## PZF1 Transcription factor IIIA in Saccharomyces cerevisiae

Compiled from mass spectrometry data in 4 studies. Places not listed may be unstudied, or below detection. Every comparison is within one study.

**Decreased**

* Zeocin vs untreated, in wild-type cells — chromatin fraction of alpha-factor G1-arrested Saccharomyces cerevisiae cells — 1.6-fold (n=3)

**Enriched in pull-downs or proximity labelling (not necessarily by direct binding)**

* Utp18-GFP pull-down vs GFP alone, both with b2-DHFR clogger induced — GFP-Trap pull-downs from baker's yeast cells — quantified only in Utp18 clogger (n=4)

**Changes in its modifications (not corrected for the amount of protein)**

* S24 phosphorylation (P39933): nitrogen starvation vs exponential growth, wild type — Saccharomyces cerevisiae wild-type cells grown in synthetic dextrose complete medium — 2-fold higher (n=6)
* S28 phosphorylation (P39933): rapamycin for 1 h vs untreated, in npr1 deletion cells — Saccharomyces cerevisiae cells grown in synthetic dextrose complete medium — 2.5-fold lower (n=3)
* S28 phosphorylation (P39933): nitrogen starvation vs exponential growth, wild type — Saccharomyces cerevisiae wild-type cells grown in synthetic dextrose complete medium — 2.8-fold lower (n=6)
* S31 phosphorylation (P39933): rapamycin for 1 h vs untreated, in npr1 deletion cells — Saccharomyces cerevisiae cells grown in synthetic dextrose complete medium — 3.5-fold lower (n=3)
* S31 phosphorylation (P39933): nitrogen starvation vs exponential growth, wild type — Saccharomyces cerevisiae wild-type cells grown in synthetic dextrose complete medium — 2.4-fold lower (n=6)
* S34 phosphorylation (P39933): nitrogen starvation vs exponential growth, wild type — Saccharomyces cerevisiae wild-type cells grown in synthetic dextrose complete medium — 2.4-fold lower (n=6)